Title: At4g38370 (Phosphoglycerate mutase family protein) in Arabidopsis thaliana

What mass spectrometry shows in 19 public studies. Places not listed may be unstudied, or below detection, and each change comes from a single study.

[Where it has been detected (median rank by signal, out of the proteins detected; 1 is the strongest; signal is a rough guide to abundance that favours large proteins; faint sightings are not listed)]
- seed — rank 1400 of 7800 (1 study)
- whole plant — rank 2200 of 7700 (2 studies, 1700 to 2600)
- dry seed — rank 1300 of 2800 (1 study)
- cell suspension culture — rank 1800 of 4800 (1 study)
- cultured cells — rank 1800 of 3500 (3 studies, 920 to 3300)
- seedling — rank 2700 of 5200 (8 studies, middle half 2100 to 3300)
- root — rank 3800 of 7800 (2 studies, 3700 to 3900)

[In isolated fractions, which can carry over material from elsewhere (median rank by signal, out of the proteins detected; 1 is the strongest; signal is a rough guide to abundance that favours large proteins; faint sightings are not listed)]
- cell suspension culture, soluble fraction — rank 990 of 6000 (1 study)
- seed, monosomes — rank 1200 of 5900 (1 study)

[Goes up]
- seeds of Arabidopsis thaliana accession Cvi-0 vs seeds of Arabidopsis thaliana accession Col-0; Cvi-0 vs Col-0, imbibed seeds, polysomal fraction: 3.1-fold (n=3)

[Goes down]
- Arabidopsis thaliana Col-0 plants; carbon starvation vs control with carbon: 1.6-fold (n=4)
- Arabidopsis thaliana plants; nitrogen starvation vs control with nitrogen, in atg5 knockout: 1.7-fold (n=4)